# gng5 – Guanine nucleotide-binding protein subunit gamma in Danio rerio [ENSDARP00000058257]

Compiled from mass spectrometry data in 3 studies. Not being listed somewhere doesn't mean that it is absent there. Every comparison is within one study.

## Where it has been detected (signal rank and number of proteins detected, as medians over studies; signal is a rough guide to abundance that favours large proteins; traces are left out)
- atrium — #1500 of 5300 (1 study)
- larval trunk — #2700 of 5700 (1 study)
- ventricle — #2800 of 5000 (1 study)

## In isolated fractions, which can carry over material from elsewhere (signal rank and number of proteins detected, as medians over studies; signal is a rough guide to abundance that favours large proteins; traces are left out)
- brain, myelin — #120 of 480 (1 study)